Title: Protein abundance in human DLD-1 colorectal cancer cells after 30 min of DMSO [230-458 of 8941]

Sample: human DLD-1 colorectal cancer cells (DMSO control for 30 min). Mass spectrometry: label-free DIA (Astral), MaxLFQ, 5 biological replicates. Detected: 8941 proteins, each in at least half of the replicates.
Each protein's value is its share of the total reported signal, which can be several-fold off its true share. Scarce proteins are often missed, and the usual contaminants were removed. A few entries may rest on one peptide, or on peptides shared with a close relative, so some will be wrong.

Probable ATP-dependent RNA helicase DDX5 (DDX5) [P17844]: 0.077%; Small ribosomal subunit protein uS8 (RPS15A) [P62244]: 0.077%; Bifunctional phosphoribosylaminoimidazole carboxylase/phosphoribosylaminoimidazole succinocarboxamide synthetase (PAICS) [P22234]: 0.076%; Histone H3.3 (H3-3A) [P84243]: 0.075%; X-ray repair cross-complementing protein 5 (XRCC5) [P13010]: 0.075%; Glutathione S-transferase Mu 3 (GSTM3) [P21266]: 0.075%; Small ribosomal subunit protein eS24 (RPS24) [P62847]: 0.075%; Heat shock protein 75 kDa, mitochondrial (TRAP1) [Q12931]: 0.074%; Farnesyl pyrophosphate synthase (FDPS) [P14324]: 0.074%; Leucine-rich repeat-containing protein 59 (LRRC59) [Q96AG4]: 0.074%; Elongation factor Tu, mitochondrial (TUFM) [P49411]: 0.074%; Lactoylglutathione lyase (GLO1) [Q04760]: 0.074%; Prohibitin 1 (PHB1) [P35232]: 0.074%; Nascent polypeptide-associated complex subunit alpha, muscle-specific form (NACA) [E9PAV3]: 0.074%; Tryptophan--tRNA ligase, cytoplasmic (WARS1) [P23381]: 0.074%; DNA repair nuclease/redox regulator APEX1 (APEX1) [P27695]: 0.074%; 6-phosphogluconate dehydrogenase, decarboxylating (PGD) [P52209]: 0.073%; T-complex protein 1 subunit alpha (TCP1) [P17987]: 0.073%.
T-complex protein 1 subunit eta (CCT7) [Q99832]: 0.073%; THO complex subunit 4 (ALYREF) [Q86V81]: 0.073%; Histone H2A.Z (H2AZ1/H2AZ2) [P0C0S5]: 0.072%; Non-selective voltage-gated ion channel VDAC1 (VDAC1) [P21796]: 0.072%; Large ribosomal subunit protein uL4 (RPL4) [P36578]: 0.072%; Nuclear migration protein nudC (NUDC) [Q9Y266]: 0.072%; T-complex protein 1 subunit theta (CCT8) [P50990]: 0.072%; Lupus La protein (SSB) [P05455]: 0.071%; Tumor protein D54 (TPD52L2) [O43399]: 0.071%; Protein 4.1 (EPB41) [P11171]: 0.07%; Proteasome activator complex subunit 2 (PSME2) [Q9UL46]: 0.07%; Ubiquitin-like modifier-activating enzyme 1 (UBA1) [P22314]: 0.07%; Interferon-induced transmembrane protein 3 (IFITM3) [Q01628]: 0.07%; Small ribosomal subunit protein eS26 (RPS26) [P62854]: 0.07%; Gamma-glutamylcyclotransferase (GGCT) [O75223]: 0.069%; Spectrin alpha chain, non-erythrocytic 1 (SPTAN1) [Q13813]: 0.068%; Small ribosomal subunit protein eS10 (RPS10) [P46783]: 0.067%; Prelamin-A/C (LMNA) [P02545]: 0.066%.
Splicing factor, proline- and glutamine-rich (SFPQ) [P23246]: 0.066%; Phosphoserine aminotransferase (PSAT1) [Q9Y617]: 0.066%; Filamin-A (FLNA) [P21333]: 0.066%; Ras-related protein Rab-1A (RAB1A) [P62820]: 0.066%; Stathmin-2 (STMN2) [Q93045]: 0.066%; Fructose-bisphosphate aldolase C (ALDOC) [P09972]: 0.065%; Nuclear transport factor 2 (NUTF2) [P61970]: 0.065%; Polyadenylate-binding protein 1 (PABPC1) [P11940]: 0.065%; Serine/arginine-rich splicing factor 2 (SRSF2) [Q01130]: 0.065%; Calumenin (CALU) [O43852]: 0.064%; 14-3-3 protein gamma (YWHAG) [P61981]: 0.064%; ADP-ribosylation factor 5 (ARF5) [P84085]: 0.064%; Stathmin (STMN1) [P16949]: 0.063%; Heterogeneous nuclear ribonucleoprotein A0 (HNRNPA0) [Q13151]: 0.063%; Hsc70-interacting protein (ST13) [P50502]: 0.063%; Epithelial cell adhesion molecule (EPCAM) [P16422]: 0.063%; Eukaryotic translation initiation factor 2 subunit 3 (EIF2S3) [P41091]: 0.062%; Small ribosomal subunit protein uS17 (RPS11) [P62280]: 0.062%.
Hypoxia up-regulated protein 1 (HYOU1) [Q9Y4L1]: 0.062%; Interleukin enhancer-binding factor 2 (ILF2) [Q12905]: 0.062%; Importin-5 (IPO5) [O00410]: 0.062%; Alpha-actinin-1 (ACTN1) [P12814]: 0.062%; Eukaryotic translation initiation factor 4H (EIF4H) [Q15056]: 0.061%; Chromobox protein homolog 3 (CBX3) [Q13185]: 0.061%; F-actin-capping protein subunit beta (CAPZB) [P47756]: 0.061%; Large ribosomal subunit protein eL29 (RPL29) [P47914]: 0.061%; Activated RNA polymerase II transcriptional coactivator p15 (SUB1) [P53999]: 0.06%; Leucine-rich PPR motif-containing protein, mitochondrial (LRPPRC) [P42704]: 0.06%; Vinculin (VCL) [P18206]: 0.06%; ATP-citrate synthase (ACLY) [P53396]: 0.06%; Ras GTPase-activating protein-binding protein 1 (G3BP1) [Q13283]: 0.06%; Ras GTPase-activating-like protein IQGAP1 (IQGAP1) [P46940]: 0.059%; Glucosidase 2 subunit beta (PRKCSH) [P14314]: 0.059%; Nucleolar RNA helicase 2 (DDX21) [Q9NR30]: 0.059%; Proteasome activator complex subunit 1 (PSME1) [Q06323]: 0.059%; Poly(A)-specific ribonuclease PARN (PARN) [O95453]: 0.059%.
Nuclear autoantigenic sperm protein (NASP) [P49321]: 0.059%; Reticulocalbin-1 (RCN1) [Q15293]: 0.058%; RNA-binding motif protein, X chromosome (RBMX) [P38159]: 0.058%; Small ribosomal subunit protein uS11 (RPS14) [P62263]: 0.057%; Calponin-3 (CNN3) [Q15417]: 0.057%; Solute carrier family 25 member 3 (SLC25A3) [Q00325]: 0.057%; ATP-dependent RNA helicase A (DHX9) [Q08211]: 0.057%; D-dopachrome decarboxylase (DDT) [P30046]: 0.056%; Transgelin-2 (TAGLN2) [P37802]: 0.056%; Peptidyl-prolyl cis-trans isomerase FKBP1A (FKBP1A) [P62942]: 0.056%; Serine/arginine-rich splicing factor 1 (SRSF1) [Q07955]: 0.056%; Eukaryotic translation initiation factor 1b (EIF1B) [O60739]: 0.056%; Large ribosomal subunit protein eL20 (RPL18A) [Q02543]: 0.055%; Lamina-associated polypeptide 2, isoform alpha (TMPO) [P42166]: 0.055%; Terminal uridylyltransferase 4 (TUT4) [Q5TAX3]: 0.055%; Calpain small subunit 1 (CAPNS1) [P04632]: 0.055%; Large ribosomal subunit protein eL33 (RPL35A) [P18077]: 0.055%; Eukaryotic peptide chain release factor GTP-binding subunit ERF3B (GSPT2) [Q8IYD1]: 0.054%.
NHP2-like protein 1 (SNU13) [P55769]: 0.054%; Threonine--tRNA ligase 1, cytoplasmic (TARS1) [P26639]: 0.054%; Large ribosomal subunit protein eL30 (RPL30) [P62888]: 0.053%; Splicing factor U2AF 35 kDa subunit (U2AF1) [Q01081]: 0.053%; Single-stranded DNA-binding protein, mitochondrial (SSBP1) [Q04837]: 0.053%; Poly(rC)-binding protein 2 (PCBP2) [Q15366]: 0.053%; Galectin-1 (LGALS1) [P09382]: 0.053%; Calcium-regulated heat-stable protein 1 (CARHSP1) [Q9Y2V2]: 0.053%; F-actin-capping protein subunit alpha-1 (CAPZA1) [P52907]: 0.052%; Poly [ADP-ribose] polymerase 1 (PARP1) [P09874]: 0.052%; LIM and SH3 domain protein 1 (LASP1) [Q14847]: 0.052%; Acidic leucine-rich nuclear phosphoprotein 32 family member E (ANP32E) [Q9BTT0]: 0.052%; Peptidyl-prolyl cis-trans isomerase FKBP4 (FKBP4) [Q02790]: 0.052%; Transmembrane emp24 domain-containing protein 10 (TMED10) [P49755]: 0.052%; Protein arginine N-methyltransferase 1 (PRMT1) [Q99873]: 0.052%; Mesencephalic astrocyte-derived neurotrophic factor (MANF) [P55145]: 0.051%; Large ribosomal subunit protein uL29 (RPL35) [P42766]: 0.051%; Heat shock 70 kDa protein 4 (HSPA4) [P34932]: 0.051%.
Interleukin enhancer-binding factor 3 (ILF3) [Q12906]: 0.051%; Adenylate kinase 2, mitochondrial (AK2) [P54819]: 0.051%; Solute carrier family 2, facilitated glucose transporter member 3 (SLC2A3) [P11169]: 0.051%; RNA-binding protein 3 (RBM3) [P98179]: 0.051%; SH3 domain-binding glutamic acid-rich-like protein 3 (SH3BGRL3) [Q9H299]: 0.05%; Histone-binding protein RBBP7 (RBBP7) [Q16576]: 0.05%; Ubiquitin-conjugating enzyme E2 variant 1 (UBE2V1) [Q13404]: 0.05%; Flap endonuclease 1 (FEN1) [P39748]: 0.05%; Sodium/potassium-transporting ATPase subunit alpha-1 (ATP1A1) [P05023]: 0.05%; Endoplasmic reticulum resident protein 29 (ERP29) [P30040]: 0.049%; Ribosomal protein eL22-like (RPL22L1) [Q6P5R6]: 0.049%; Large ribosomal subunit protein uL14 (RPL23) [P62829]: 0.049%; Large ribosomal subunit protein eL22 (RPL22) [P35268]: 0.049%; Proteasome subunit beta type-1 (PSMB1) [P20618]: 0.049%; Proteasome subunit beta type-2 (PSMB2) [P49721]: 0.049%; Glutathione synthetase (GSS) [P48637]: 0.049%; Ras-related protein Rab-10 (RAB10) [P61026]: 0.048%; Aspartate aminotransferase, mitochondrial (GOT2) [P00505]: 0.048%.
Translin (TSN) [Q15631]: 0.048%; Lamin-B1 (LMNB1) [P20700]: 0.048%; Translocon-associated protein subunit delta (SSR4) [P51571]: 0.048%; Eukaryotic initiation factor 4A-II (EIF4A2) [Q14240]: 0.048%; Cytochrome b5 type B (CYB5B) [O43169]: 0.048%; Rab GDP dissociation inhibitor beta (GDI2) [P50395]: 0.048%; Prohibitin-2 (PHB2) [Q99623]: 0.048%; Small ribosomal subunit protein uS19 (RPS15) [P62841]: 0.048%; Exportin-2 (CSE1L) [P55060]: 0.047%; Activator of 90 kDa heat shock protein ATPase homolog 1 (AHSA1) [O95433]: 0.047%; Dolichyl-diphosphooligosaccharide--protein glycosyltransferase 48 kDa subunit (DDOST) [P39656]: 0.047%; Transmembrane emp24 domain-containing protein 9 (TMED9) [Q9BVK6]: 0.047%; Ras GTPase-activating protein-binding protein 2 (G3BP2) [Q9UN86]: 0.047%; Ubiquitin-conjugating enzyme E2 N (UBE2N) [P61088]: 0.047%; Proteolipid protein 2 (PLP2) [Q04941]: 0.047%; Proteasome subunit alpha type-3 (PSMA3) [P25788]: 0.047%; Fumarate hydratase, mitochondrial (FH) [P07954]: 0.047%; Dolichyl-diphosphooligosaccharide--protein glycosyltransferase subunit 2 (RPN2) [P04844]: 0.047%.
Solute carrier family 2, facilitated glucose transporter member 1 (SLC2A1) [P11166]: 0.046%; Calcyclin-binding protein (CACYBP) [Q9HB71]: 0.046%; Annexin A3 (ANXA3) [P12429]: 0.046%; Splicing factor U2AF 65 kDa subunit (U2AF2) [P26368]: 0.046%; Trifunctional purine biosynthetic protein adenosine-3 (GART) [P22102]: 0.046%; Serine hydroxymethyltransferase, mitochondrial (SHMT2) [P34897]: 0.046%; Myotrophin (MTPN) [P58546]: 0.046%; Transcription intermediary factor 1-beta (TRIM28) [Q13263]: 0.046%; Rho-related GTP-binding protein RhoC (RHOC) [P08134]: 0.046%; DnaJ homolog subfamily B member 11 (DNAJB11) [Q9UBS4]: 0.046%; Signal recognition particle 9 kDa protein (SRP9) [P49458]: 0.045%; Asparagine--tRNA ligase, cytoplasmic (NARS1) [O43776]: 0.045%; Leukocyte elastase inhibitor (SERPINB1) [P30740]: 0.045%; Transferrin receptor protein 1 (TFRC) [P02786]: 0.045%; Ubiquitin-conjugating enzyme E2 L3 (UBE2L3) [P68036]: 0.045%; Non-selective voltage-gated ion channel VDAC2 (VDAC2) [P45880]: 0.045%; Carbonyl reductase [NADPH] 1 (CBR1) [P16152]: 0.045%; Enoyl-CoA hydratase, mitochondrial (ECHS1) [P30084]: 0.045%.
ADP/ATP translocase 2 (SLC25A5) [P05141]: 0.045%; ADP-ribosylation factor 4 (ARF4) [P18085]: 0.044%; Dolichyl-diphosphooligosaccharide--protein glycosyltransferase subunit 1 (RPN1) [P04843]: 0.044%; Very-long-chain 3-oxoacyl-CoA reductase (HSD17B12) [Q53GQ0]: 0.044%; Small ribosomal subunit protein uS9 (RPS16) [P62249]: 0.044%; CCHC-type zinc finger nucleic acid binding protein (CNBP) [P62633]: 0.044%; Junction plakoglobin (JUP) [P14923]: 0.044%; Platelet-activating factor acetylhydrolase IB subunit alpha2 (PAFAH1B2) [P68402]: 0.044%; SRA stem-loop-interacting RNA-binding protein, mitochondrial (SLIRP) [Q9GZT3]: 0.044%; Tyrosine--tRNA ligase, cytoplasmic (YARS1) [P54577]: 0.044%; Tubulin-specific chaperone A (TBCA) [O75347]: 0.044%; ATP-dependent RNA helicase DDX1 (DDX1) [Q92499]: 0.044%; Large ribosomal subunit protein eL27 (RPL27) [P61353]: 0.043%; 14-3-3 protein eta (YWHAH) [Q04917]: 0.043%; Cytochrome c oxidase subunit 4 isoform 1, mitochondrial (COX4I1) [P13073]: 0.043%; WD repeat-containing protein 1 (WDR1) [O75083]: 0.043%; Enhancer of rudimentary homolog (ERH) [P84090]: 0.043%; Staphylococcal nuclease domain-containing protein 1 (SND1) [Q7KZF4]: 0.043%.
Caprin-1 (CAPRIN1) [Q14444]: 0.043%; Eukaryotic translation initiation factor 3 subunit B (EIF3B) [P55884]: 0.043%; Inosine-5'-monophosphate dehydrogenase 2 (IMPDH2) [P12268]: 0.043%; UDP-glucose 6-dehydrogenase (UGDH) [O60701]: 0.043%; Perilipin-3 (PLIN3) [O60664]: 0.042%; C-1-tetrahydrofolate synthase, cytoplasmic (MTHFD1) [P11586]: 0.042%; Ornithine aminotransferase, mitochondrial (OAT) [P04181]: 0.042%; Cytochrome c (CYCS) [P99999]: 0.042%; Protein ERGIC-53 (LMAN1) [P49257]: 0.042%; 3-beta-hydroxysteroid-Delta(8),Delta(7)-isomerase (EBP) [Q15125]: 0.042%; Adenylyl cyclase-associated protein 1 (CAP1) [Q01518]: 0.042%; ATP-dependent RNA helicase DDX3X (DDX3X) [O00571]: 0.042%; Dynein light chain 1, cytoplasmic (DYNLL1) [P63167]: 0.042%; Deoxyuridine 5'-triphosphate nucleotidohydrolase, mitochondrial (DUT) [P33316]: 0.042%; Glyoxylate reductase/hydroxypyruvate reductase (GRHPR) [Q9UBQ7]: 0.041%; Exportin-1 (XPO1) [O14980]: 0.041%; Argininosuccinate synthase (ASS1) [P00966]: 0.041%; Bifunctional purine biosynthesis protein ATIC (ATIC) [P31939]: 0.041%.
Heat shock protein 105 kDa (HSPH1) [Q92598]: 0.041%; CD9 antigen (CD9) [P21926]: 0.041%; Large ribosomal subunit protein uL13 (RPL13A) [P40429]: 0.041%; Tropomyosin alpha-3 chain (TPM3) [P06753]: 0.041%; Far upstream element-binding protein 2 (KHSRP) [Q92945]: 0.041%; Tropomyosin alpha-1 chain (TPM1) [P09493]: 0.04%; Dihydropyrimidinase-related protein 2 (DPYSL2) [Q16555]: 0.04%; Cytochrome c oxidase subunit 2 (MT-CO2) [P00403]: 0.04%; Cytochrome b-c1 complex subunit 2, mitochondrial (UQCRC2) [P22695]: 0.04%; Reticulon-4 (RTN4) [Q9NQC3]: 0.04%; Large ribosomal subunit protein eL34 (RPL34) [P49207]: 0.04%; Probable ATP-dependent RNA helicase DDX17 (DDX17) [Q92841]: 0.04%; Enoyl-CoA delta isomerase 1, mitochondrial (ECI1) [P42126]: 0.04%; RNA-splicing ligase RtcB homolog (RTCB) [Q9Y3I0]: 0.04%; rRNA 2'-O-methyltransferase fibrillarin (FBL) [P22087]: 0.04%; FACT complex subunit SSRP1 (SSRP1) [Q08945]: 0.039%; RNA-binding protein 8A (RBM8A) [Q9Y5S9]: 0.039%; Transformer-2 protein homolog beta (TRA2B) [P62995]: 0.039%.
Asparagine synthetase [glutamine-hydrolyzing] (ASNS) [P08243]: 0.039%; Cytochrome b-c1 complex subunit 1, mitochondrial (UQCRC1) [P31930]: 0.039%; Nicotinamide phosphoribosyltransferase (NAMPT) [P43490]: 0.039%; ERO1-like protein alpha (ERO1A) [Q96HE7]: 0.039%; Jupiter microtubule associated homolog 1 (JPT1) [Q9UK76]: 0.039%; TAR DNA-binding protein 43 (TARDBP) [Q13148]: 0.039%; Large ribosomal subunit protein eL36 (RPL36) [Q9Y3U8]: 0.039%; Peptidyl-prolyl cis-trans isomerase FKBP3 (FKBP3) [Q00688]: 0.039%; ATP-binding cassette sub-family E member 1 (ABCE1) [P61221]: 0.039%; ATP synthase F(0) complex subunit f, mitochondrial (ATP5MF) [P56134]: 0.038%; Eukaryotic translation initiation factor 3 subunit M (EIF3M) [Q7L2H7]: 0.038%; Isopentenyl-diphosphate Delta-isomerase 1 (IDI1) [Q13907]: 0.038%; S-adenosylmethionine synthase isoform type-2 (MAT2A) [P31153]: 0.038%.